# Staphylococcus aureus infC Translation initiation factor IF-3

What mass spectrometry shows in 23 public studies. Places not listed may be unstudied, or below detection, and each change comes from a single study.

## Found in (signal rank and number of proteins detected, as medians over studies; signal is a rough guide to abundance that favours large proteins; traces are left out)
cultured cells: no. 250 of 1300 (20 studies, middle half 140 to 300)

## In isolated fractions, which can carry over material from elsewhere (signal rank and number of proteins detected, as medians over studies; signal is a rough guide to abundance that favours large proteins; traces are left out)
cultured cells, cell surface: no. 120 of 630 (2 studies, 91 to 150)
cultured cells, culture medium: no. 150 of 510 (1 study)

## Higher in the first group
monensin-resistant mutant 4 vs susceptible parent strain [Staphylococcus aureus USA300 JE2 strains grown in Mueller-Hinton broth]: 1.3× (n=2)

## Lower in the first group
3.13 µM I16 vs DMSO, exponential phase [Staphylococcus aureus NCTC 8325 cultures in exponential growth phase]: 1.6× (n=3)
6 µM L15 (5 h) vs DMSO [Staphylococcus aureus USA300 Lac (JE2) cells]: 1.6× (n=4)
growth on bovine serum vs growth on BHI [Staphylococcus aureus JE2 (MRSA) cultures grown on agar]: 1.8× (n=5)
growth in milk vs growth on BHI [Staphylococcus aureus JE2 (MRSA) cultures grown on agar]: 3.6× (n=5)
growth in milk vs growth on bovine serum [Staphylococcus aureus JE2 (MRSA) cultures grown on agar]: 1.8× (n=5)